== Vitis vinifera VIT_15s0045g01310, UMP-CMP kinase ==

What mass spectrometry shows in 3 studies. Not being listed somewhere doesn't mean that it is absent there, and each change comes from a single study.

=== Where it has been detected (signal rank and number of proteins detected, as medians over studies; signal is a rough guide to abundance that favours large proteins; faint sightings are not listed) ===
  leaf petiole: rank 270 of 3900 (1 study)
  leaf petiole (Vitis vinifera with Grapevine red blotch virus): rank 300 of 4000 (1 study)
  berry mesocarp: rank 490 of 1400 (1 study)
  berry skin (Vitis vinifera with Vitis berlandieri with Vitis riparia): rank 600 of 1000 (1 study)
  leaf: rank 1100 of 2900 (1 study)
  leaf (Vitis vinifera with Grapevine red blotch virus): rank 1200 of 3000 (1 study)
  berry skin: rank 710 of 1000 (1 study)

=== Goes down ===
  post-veraison vs pre-veraison [berry mesocarp of Niagara Rosada grapevine]: 1.7× (n=3)
  post-veraison vs veraison [berry mesocarp of Niagara Rosada grapevine]: 1.7× (n=3)